# TG 16:1_18:1_22:5

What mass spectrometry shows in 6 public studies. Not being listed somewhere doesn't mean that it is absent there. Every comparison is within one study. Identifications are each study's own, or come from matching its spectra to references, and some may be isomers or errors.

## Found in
• HCT116 spheroids (Homo sapiens)	1 study
• HT-29 spheroids (Homo sapiens)	1 study
• U2OS cells (Homo sapiens)	1 study
• Hep3B cells (Homo sapiens)	1 study
• adipocyte spheroids (Homo sapiens)	1 study
• liver (Mus musculus)	1 study
• liver tumor (Mus musculus)	1 study
• bone marrow-derived macrophages (Mus musculus)	1 study

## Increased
• bone marrow-derived macrophages from mice | LPS plus IFNγ vs untreated | 17× (n=4)
• human HCT 116 colorectal cancer spheroids | cerulenin (IC50, 48 h) vs control | 1.8× (n=5)
• human U2OS osteosarcoma cells expressing Dmr-PERK | dimerizer (8 h) vs untreated | 1.9× (n=3)
• human U2OS osteosarcoma cells expressing Dmr-PERK | dimerizer (24 h) vs untreated | 3.3× (n=3)